# Guanine nucleotide-binding protein alpha-1 subunit (GPA1), Arabidopsis thaliana

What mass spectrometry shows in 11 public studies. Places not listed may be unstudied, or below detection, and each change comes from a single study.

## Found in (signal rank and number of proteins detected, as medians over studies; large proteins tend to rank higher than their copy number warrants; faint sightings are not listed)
• root [rank 2900 of 6600 (5 studies, 2100 to 3400)]
• whole plant [rank 4000 of 10000 (1 study)]
• shoot [rank 3100 of 6000 (3 studies, 2900 to 3300)]
• cultured cells [rank 3200 of 5100 (2 studies, 2400 to 3900)]

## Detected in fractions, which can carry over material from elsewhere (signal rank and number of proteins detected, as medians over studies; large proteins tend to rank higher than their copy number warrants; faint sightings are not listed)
• cultured cells, clathrin-coated vesicles [rank 470 of 3400 (1 study)]
• root, plasma membrane [rank 560 of 4800 (1 study)]

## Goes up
• nitrogen starvation vs control with nitrogen, in atg5 knockout, in Arabidopsis thaliana plants: quantified only in atg5 N starvation (n=4)
• nitrogen starvation vs control with nitrogen, in atg8 nine-gene mutant, in Arabidopsis thaliana plants: 1.5× (n=4)